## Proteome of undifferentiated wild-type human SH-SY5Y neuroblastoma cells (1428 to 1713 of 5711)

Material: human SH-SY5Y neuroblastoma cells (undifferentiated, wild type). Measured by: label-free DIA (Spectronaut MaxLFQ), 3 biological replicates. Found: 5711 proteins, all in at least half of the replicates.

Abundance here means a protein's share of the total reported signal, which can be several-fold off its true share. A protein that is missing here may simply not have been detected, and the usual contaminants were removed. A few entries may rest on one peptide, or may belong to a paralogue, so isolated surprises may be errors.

| symbol | protein | amount (ppm) |
| --- | --- | --- |
| AP2M1 | AP-2 complex subunit mu | 61 |
| STT3B | Dolichyl-diphosphooligosaccharide--protein glycosyltransferase subunit STT3B | 61 |
| SYNM | Synemin | 61 |
| CRNKL1 | Crooked neck-like protein 1 | 61 |
| LSM4 | U6 snRNA-associated Sm-like protein LSm4 | 61 |
| TSFM | Elongation factor Ts, mitochondrial | 60 |
| NDUFA5 | NADH dehydrogenase [ubiquinone] 1 alpha subcomplex subunit 5 | 60 |
| NIPSNAP2 | Protein NipSnap homolog 2 | 60 |
| GNA11 | Guanine nucleotide-binding protein subunit alpha-11 | 60 |
| CLASP1 | CLIP-associating protein 1 | 60 |
| VBP1 | Prefoldin subunit 3 | 60 |
| PNP | Purine nucleoside phosphorylase | 60 |
| RBM17 | Splicing factor 45 | 60 |
| LSM7 | U6 snRNA-associated Sm-like protein LSm7 | 60 |
| CLPB | Mitochondrial disaggregase | 59 |
| NAA50 | N-alpha-acetyltransferase 50 | 59 |
| YARS2 | Tyrosine--tRNA ligase, mitochondrial | 59 |
| GTF2F2 | General transcription factor IIF subunit 2 | 59 |
| MRPS23 | Small ribosomal subunit protein mS23 | 59 |
| NDUFA4 | Cytochrome c oxidase subunit NDUFA4 | 59 |
| STUB1 | E3 ubiquitin-protein ligase CHIP | 59 |
| QNG1 | Queuosine 5'-phosphate N-glycosylase/hydrolase | 59 |
| UFD1 | Ubiquitin recognition factor in ER-associated degradation protein 1 | 59 |
| GORASP2 | Golgi reassembly-stacking protein 2 | 59 |
| RPRD1A | Regulation of nuclear pre-mRNA domain-containing protein 1A | 59 |
| LSM8 | U6 snRNA-associated Sm-like protein LSm8 | 58 |
| ARGLU1 | Arginine and glutamate-rich protein 1 | 58 |
| GPD2 | Glycerol-3-phosphate dehydrogenase, mitochondrial | 58 |
| KDM1A | Lysine-specific histone demethylase 1A | 58 |
| EIF3K | Eukaryotic translation initiation factor 3 subunit K | 58 |
| DAZAP1 | DAZ-associated protein 1 | 58 |
| CKS1B | Cyclin-dependent kinases regulatory subunit 1 | 58 |
| GOT1 | Aspartate aminotransferase, cytoplasmic | 58 |
| ATP6V1E1 | V-type proton ATPase subunit E 1 | 58 |
| RAD21 | Double-strand-break repair protein rad21 homolog | 58 |
| BPNT1 | 3'(2'),5'-bisphosphate nucleotidase 1 | 58 |
| TRIO | Triple functional domain protein | 58 |
| GLG1 | Golgi apparatus protein 1 | 58 |
| NRCAM | Neuronal cell adhesion molecule | 57 |
| PLEKHA6 | Pleckstrin homology domain-containing family A member 6 | 57 |
| PPP5C | Serine/threonine-protein phosphatase 5 | 57 |
| RSF1 | Remodeling and spacing factor 1 | 57 |
| LSM3 | U6 snRNA-associated Sm-like protein LSm3 | 57 |
| YME1L1 | ATP-dependent zinc metalloprotease YME1L1 | 57 |
| RTN1 | Reticulon-1 | 57 |
| PGRMC2 | Membrane-associated progesterone receptor component 2 | 57 |
| RELA | Isoform of Q04206, RELA protein | 57 |
| ARHGEF2 | Rho guanine nucleotide exchange factor 2 | 57 |
| NANS | N-acetylneuraminate-9-phosphate synthase | 57 |
| CSNK2A2 | Casein kinase II subunit alpha' | 57 |
| NFIB | Isoform of O00712, Nuclear factor 1 | 57 |
| ARPC5L | Actin-related protein 2/3 complex subunit 5-like protein | 57 |
| YTHDF2 | YTH domain-containing family protein 2 | 57 |
| CRABP1 | Cellular retinoic acid-binding protein 1 | 57 |
| MIA3 | Transport and Golgi organization protein 1 homolog | 57 |
| TOMM22 | Mitochondrial import receptor subunit TOM22 homolog | 56 |
| CSK | Tyrosine-protein kinase CSK | 56 |
| CYB5B | Cytochrome b5 type B | 56 |
| TXNRD1 | Thioredoxin reductase 1, cytoplasmic | 56 |
| VPS4A | Vacuolar protein sorting-associated protein 4A | 56 |
| SARM1 | NAD(+) hydrolase SARM1 | 56 |
| ARHGEF7 | Isoform of Q14155, Rho guanine nucleotide exchange factor 7 | 56 |
| VPS29 | Vacuolar protein sorting-associated protein 29 | 56 |
| CPSF1 | Cleavage and polyadenylation specificity factor subunit 1 | 56 |
| UBE2T | Ubiquitin-conjugating enzyme E2 T | 56 |
| PEPD | Xaa-Pro dipeptidase | 56 |
| SCAF4 | SR-related and CTD-associated factor 4 | 56 |
| MAPK3 | Mitogen-activated protein kinase 3 | 56 |
| PUS7 | Pseudouridylate synthase 7 homolog | 56 |
| PRKAR2B | cAMP-dependent protein kinase type II-beta regulatory subunit | 55 |
| STK26 | Serine/threonine-protein kinase 26 | 55 |
| UROD | Uroporphyrinogen decarboxylase | 55 |
| PPME1 | Protein phosphatase methylesterase 1 | 55 |
| RAP1GDS1 | Rap1 GTPase-GDP dissociation stimulator 1 | 55 |
| ITPA | Inosine triphosphate pyrophosphatase | 55 |
| NME4 | Nucleoside diphosphate kinase, mitochondrial | 55 |
| ABCD3 | ATP-binding cassette sub-family D member 3 | 55 |
| CHERP | Calcium homeostasis endoplasmic reticulum protein | 55 |
| DENR | Density-regulated protein | 55 |
| EIF3M | Eukaryotic translation initiation factor 3 subunit M | 54 |
| PDCD10 | Programmed cell death protein 10 | 54 |
| NQO1 | NAD(P)H dehydrogenase [quinone] 1 | 54 |
| SEC23A | Protein transport protein Sec23A | 54 |
| FKBP8 | Peptidyl-prolyl cis-trans isomerase FKBP8 | 54 |
| PSMB5 | Proteasome subunit beta type-5 | 54 |
| MRPL37 | Large ribosomal subunit protein mL37 | 54 |
| IK | Protein Red | 54 |
| TBRG4 | FAST kinase domain-containing protein 4 | 54 |
| DRG1 | Developmentally-regulated GTP-binding protein 1 | 54 |
| DPY30 | Protein dpy-30 homolog | 54 |
| RASA4B | Ras GTPase-activating protein 4B | 54 |
| POLR2C | DNA-directed RNA polymerase II subunit RPB3 | 54 |
| AHCTF1 | Protein ELYS | 54 |
| UFC1 | Ubiquitin-fold modifier-conjugating enzyme 1 | 54 |
| ANXA4 | Annexin A4 | 54 |
| NAA10 | N-alpha-acetyltransferase 10 | 54 |
| NDUFV2 | NADH dehydrogenase [ubiquinone] flavoprotein 2, mitochondrial | 54 |
| ADSL | Adenylosuccinate lyase | 54 |
| ACBD3 | Golgi resident protein GCP60 | 53 |
| DHFR | Dihydrofolate reductase | 53 |
| HSDL2 | Hydroxysteroid dehydrogenase-like protein 2 | 53 |
| UBLCP1 | Ubiquitin-like domain-containing CTD phosphatase 1 | 53 |
| NUP88 | Nuclear pore complex protein Nup88 | 53 |
| SUPT6H | Transcription elongation factor SPT6 | 53 |
| PPFIBP1 | Liprin-beta-1 | 53 |
| U2SURP | U2 snRNP-associated SURP motif-containing protein | 53 |
| PTPN1 | Tyrosine-protein phosphatase non-receptor type 1 | 53 |
| COX7C | Cytochrome c oxidase subunit 7C, mitochondrial | 53 |
| PBDC1 | Protein PBDC1 | 53 |
| HDGFL3 | Hepatoma-derived growth factor-related protein 3 | 53 |
| MYO18B | Unconventional myosin-XVIIIb | 53 |
| PRXL2A | Peroxiredoxin-like 2A | 52 |
| CSRP1 | Cysteine and glycine-rich protein 1 | 52 |
| TTLL12 | Tubulin--tyrosine ligase-like protein 12 | 52 |
| GNS | N-acetylglucosamine-6-sulfatase | 52 |
| ATP5MF-PTCD1 | ATP5MF-PTCD1 readthrough, ATP5MF-PTCD1 readthrough | 52 |
| SLC25A4 | ADP/ATP translocase 1 | 52 |
| TSG101 | Tumor susceptibility gene 101 protein | 52 |
| TOMM34 | Mitochondrial import receptor subunit TOM34 | 52 |
| TFB2M | Dimethyladenosine transferase 2, mitochondrial | 52 |
| RNF20 | E3 ubiquitin-protein ligase BRE1A | 52 |
| SNRPC | U1 small nuclear ribonucleoprotein C | 52 |
| ENOPH1 | Enolase-phosphatase E1 | 52 |
| A0A8I5KWQ7 | readthrough, FERM domain-containing protein | 52 |
| VRK1 | Isoform of Q99986, Serine/threonine-protein kinase VRK1 | 52 |
| RBM28 | RNA-binding protein 28 | 52 |
| TMED2 | Transmembrane emp24 domain-containing protein 2 | 52 |
| FAF1 | FAS-associated factor 1 | 52 |
| PDLIM7 | PDZ and LIM domain protein 7 | 52 |
| UBL4A | Ubiquitin-like protein 4A | 51 |
| PPP2R5E | Serine/threonine-protein phosphatase 2A 56 kDa regulatory subunit epsilon isoform | 51 |
| PCYOX1 | Prenylcysteine oxidase 1 | 51 |
| WBP11 | WW domain-binding protein 11 | 51 |
| GAP43 | Neuromodulin | 51 |
| PON2 | Serum paraoxonase/arylesterase 2 | 51 |
| DHRS7 | Dehydrogenase/reductase SDR family member 7 | 51 |
| GSS | Glutathione synthetase | 51 |
| RAB18 | Ras-related protein Rab-18 | 51 |
| SLC1A5 | Neutral amino acid transporter B(0) | 51 |
| SYAP1 | Synapse-associated protein 1 | 51 |
| UBA3 | NEDD8-activating enzyme E1 catalytic subunit | 51 |
| NSDHL | Sterol-4-alpha-carboxylate 3-dehydrogenase, decarboxylating | 51 |
| NEK9 | Serine/threonine-protein kinase Nek9 | 51 |
| ALDOC | Fructose-bisphosphate aldolase C | 51 |
| TMOD3 | Tropomodulin-3 | 51 |
| SMS | Spermine synthase | 51 |
| SKIC3 | Superkiller complex protein 3 | 51 |
| GLB1 | Beta-galactosidase | 51 |
| HYPK | Huntingtin-interacting protein K | 51 |
| CPSF3 | Cleavage and polyadenylation specificity factor subunit 3 | 51 |
| FDXR | NADPH:adrenodoxin oxidoreductase, mitochondrial | 50 |
| FKBP2 | Peptidyl-prolyl cis-trans isomerase FKBP2 | 50 |
| TBCE | Tubulin-specific chaperone E | 50 |
| MTCL2 | Microtubule cross-linking factor 2 | 50 |
| WDR36 | WD repeat-containing protein 36 | 50 |
| RNF40 | E3 ubiquitin-protein ligase BRE1B | 50 |
| CUX1 | Homeobox protein cut-like 1 | 50 |
| SAMM50 | Sorting and assembly machinery component 50 homolog | 50 |
| TRAPPC3 | Trafficking protein particle complex subunit 3 | 50 |
| PPP6R3 | Serine/threonine-protein phosphatase 6 regulatory subunit 3 | 50 |
| PTCD3 | Small ribosomal subunit protein mS39 | 50 |
| RBM10 | RNA-binding protein 10 | 50 |
| MAGEA10 | Melanoma-associated antigen 10 | 50 |
| EMG1 | Ribosomal RNA small subunit methyltransferase NEP1 | 50 |
| MRPS22 | Small ribosomal subunit protein mS22 | 50 |
| PES1 | Pescadillo homolog | 50 |
| NUDCD3 | NudC domain-containing protein 3 | 50 |
| VPS13C | Intermembrane lipid transfer protein VPS13C | 50 |
| SPCS3 | Signal peptidase complex subunit 3 | 50 |
| HSPBP1 | Hsp70-binding protein 1 | 50 |
| WASL | Actin nucleation-promoting factor WASL | 50 |
| DFFA | DNA fragmentation factor subunit alpha | 49 |
| DECR1 | 2,4-dienoyl-CoA reductase [(3E)-enoyl-CoA-producing], mitochondrial | 49 |
| P3H1 | Prolyl 3-hydroxylase 1 | 49 |
| EEF1E1 | Eukaryotic translation elongation factor 1 epsilon-1 | 49 |
| MRPL49 | Large ribosomal subunit protein mL49 | 49 |
| ZFR | Zinc finger RNA-binding protein | 49 |
| MRPL11 | Large ribosomal subunit protein uL11m | 49 |
| RBM26 | RNA-binding protein 26 | 49 |
| ATAD1 | Outer mitochondrial transmembrane helix translocase | 49 |
| PSMD9 | 26S proteasome non-ATPase regulatory subunit 9 | 49 |
| SNX27 | Sorting nexin-27 | 49 |
| ZNF326 | DBIRD complex subunit ZNF326 | 49 |
| EPS15L1 | Epidermal growth factor receptor substrate 15-like 1 | 49 |
| ACAD9 | Complex I assembly factor ACAD9, mitochondrial | 49 |
| EIF4G3 | Isoform of O43432, Eukaryotic translation initiation factor 4 gamma 3 | 49 |
| LRRC40 | Leucine-rich repeat-containing protein 40 | 49 |
| TRIM25 | E3 ubiquitin/ISG15 ligase TRIM25 | 48 |
| PDCL3 | Phosducin-like protein 3 | 48 |
| ESYT2 | Extended synaptotagmin-2 | 48 |
| PUM1 | Pumilio homolog 1 | 48 |
| AQR | RNA helicase aquarius | 48 |
| THOC2 | THO complex subunit 2 | 48 |
| ACOT1 | Acyl-coenzyme A thioesterase 1 | 48 |
| SRRM1 | Serine/arginine repetitive matrix protein 1 | 48 |
| TNPO3 | Transportin-3 | 48 |
| MYDGF | Myeloid-derived growth factor | 48 |
| PYM1 | Partner of Y14 and mago | 47 |
| KPNA6 | Importin subunit alpha-7 | 47 |
| RBM12B | RNA-binding protein 12B | 47 |
| NLN | Neurolysin, mitochondrial | 47 |
| PRKAR1A | cAMP-dependent protein kinase type I-alpha regulatory subunit | 47 |
| PTGFRN | Prostaglandin F2 receptor negative regulator | 47 |
| UQCRB | Cytochrome b-c1 complex subunit 7 | 47 |
| DCPS | m7GpppX diphosphatase | 47 |
| DDX50 | ATP-dependent RNA helicase DDX50 | 47 |
| SUCLG1 | Succinate--CoA ligase [ADP/GDP-forming] subunit alpha, mitochondrial | 47 |
| CPT2 | Carnitine O-palmitoyltransferase 2, mitochondrial | 47 |
| IST1 | IST1 homolog | 47 |
| NCAPG | Condensin complex subunit 3 | 47 |
| SF3B4 | Splicing factor 3B subunit 4 | 47 |
| HTATSF1 | 17S U2 SnRNP complex component HTATSF1 | 47 |
| RRP1B | Ribosomal RNA processing protein 1 homolog B | 47 |
| SYNJ2BP | Synaptojanin-2-binding protein | 47 |
| NDUFA13 | NADH dehydrogenase [ubiquinone] 1 alpha subcomplex subunit 13 | 47 |
| SH3BGRL3 | SH3 domain-binding glutamic acid-rich-like protein 3 | 47 |
| MMUT | Methylmalonyl-CoA mutase, mitochondrial | 47 |
| CUL5 | Cullin-5 | 46 |
| GEMIN5 | Gem-associated protein 5 | 46 |
| GLUL | Glutamine synthetase | 46 |
| NUDT1 | Oxidized purine nucleoside triphosphate hydrolase | 46 |
| MTCH2 | Mitochondrial carrier homolog 2 | 46 |
| COPS5 | COP9 signalosome complex subunit 5 | 46 |
| GDAP1 | Ganglioside-induced differentiation-associated protein 1 | 46 |
| MAB21L2 | Protein mab-21-like 2 | 46 |
| GMFB | Glia maturation factor beta | 46 |
| MOB1A | MOB kinase activator 1A | 46 |
| BCAS2 | Pre-mRNA-splicing factor SPF27 | 46 |
| MYO6 | Unconventional myosin-VI | 46 |
| MRPL39 | Large ribosomal subunit protein mL39 | 46 |
| NDUFA10 | NADH dehydrogenase [ubiquinone] 1 alpha subcomplex subunit 10, mitochondrial | 46 |
| ATP6V0D1 | V-type proton ATPase subunit d 1 | 46 |
| SUN1 | SUN domain-containing protein 1 | 46 |
| SPTBN2 | Spectrin beta chain, non-erythrocytic 2 | 46 |
| TUBA1A | Tubulin alpha-1A chain | 46 |
| RANBP3 | Ran-binding protein 3 | 46 |
| DPF2 | Zinc finger protein ubi-d4 | 45 |
| THUMPD1 | THUMP domain-containing protein 1 | 45 |
| DOCK1 | Dedicator of cytokinesis protein 1 | 45 |
| GFM2 | Ribosome-releasing factor 2, mitochondrial | 45 |
| FLII | Protein flightless-1 homolog | 45 |
| HNRNPH2 | Heterogeneous nuclear ribonucleoprotein H2 | 45 |
| NUP50 | Nuclear pore complex protein Nup50 | 45 |
| EXOC5 | Exocyst complex component 5 | 45 |
| NDUFA9 | NADH dehydrogenase [ubiquinone] 1 alpha subcomplex subunit 9, mitochondrial | 45 |
| HAT1 | Histone acetyltransferase type B catalytic subunit | 45 |
| MAPRE3 | Microtubule-associated protein RP/EB family member 3 | 45 |
| NEMF | Ribosome quality control complex subunit NEMF | 45 |
| ZNF638 | Zinc finger protein 638 | 45 |
| GPX1 | Glutathione peroxidase 1 | 45 |
| EIF4A2 | Eukaryotic initiation factor 4A-II | 45 |
| SWAP70 | Switch-associated protein 70 | 45 |
| EHD4 | EH domain-containing protein 4 | 45 |
| GIT1 | ARF GTPase-activating protein GIT1 | 45 |
| SF3A2 | Splicing factor 3A subunit 2 | 45 |
| SEC16A | Protein transport protein Sec16A | 44 |
| VAMP3 | Vesicle-associated membrane protein 3 | 44 |
| TEX10 | Testis-expressed protein 10 | 44 |
| TNKS1BP1 | 182 kDa tankyrase-1-binding protein | 44 |
| TOR1AIP2 | Torsin-1A-interacting protein 2 | 44 |
| GSR | Glutathione reductase, mitochondrial | 44 |
| CLUH | Isoform of O75153, Clustered mitochondria protein homolog | 44 |
| KIF4A | Chromosome-associated kinesin KIF4A | 44 |
| ADNP | Activity-dependent neuroprotector homeobox protein | 44 |
| SLK | STE20-like serine/threonine-protein kinase | 44 |
| RAB4A | Ras-related protein Rab-4A | 44 |
| DR1 | Protein Dr1 | 44 |
| STXBP1 | Syntaxin-binding protein 1 | 44 |
| CORO7 | Coronin-7 | 44 |
| NAGK | N-acetyl-D-glucosamine kinase | 44 |
| COL3A1 | Collagen alpha-1(III) chain | 44 |
| MXRA7 | Matrix-remodeling-associated protein 7 | 44 |
| POTEF | POTE ankyrin domain family member F | 43 |
| NDUFV1 | NADH dehydrogenase [ubiquinone] flavoprotein 1, mitochondrial | 43 |
| LAMTOR1 | Ragulator complex protein LAMTOR1 | 43 |
| SBDS | Ribosome maturation protein SBDS | 43 |
| DNAJC13 | DnaJ homolog subfamily C member 13 | 43 |
| ATP5F1D | ATP synthase F(1) complex subunit delta, mitochondrial | 43 |
| ATOX1 | Copper transport protein ATOX1 | 43 |
| CHMP2A | Charged multivesicular body protein 2a | 43 |
| CAST | Calpastatin | 43 |
| WDR5 | WD repeat-containing protein 5 | 43 |
| CENPF | Centromere protein F | 43 |
| NCBP2 | Nuclear cap-binding protein subunit 2 | 43 |
| GNB4 | Guanine nucleotide-binding protein subunit beta-4 | 43 |
| DHX8 | ATP-dependent RNA helicase DHX8 | 43 |